# Mycobacteroides abscessus 30S ribosomal protein S17 (rpsQ) [B1MGE1]

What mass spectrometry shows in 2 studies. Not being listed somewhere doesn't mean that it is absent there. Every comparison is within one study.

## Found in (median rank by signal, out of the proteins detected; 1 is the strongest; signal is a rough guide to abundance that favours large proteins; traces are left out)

• cultured cells	no. 46 of 2700 (1 study)

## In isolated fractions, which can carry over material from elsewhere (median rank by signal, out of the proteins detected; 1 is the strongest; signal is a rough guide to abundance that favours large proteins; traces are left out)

• cultured cells, extracellular vesicles	no. 21 of 89 (1 study)
• 16HBE14o- cells, microvesicles (Homo sapiens with Mycobacteroides abscessus)	no. 190 of 4500 (1 study)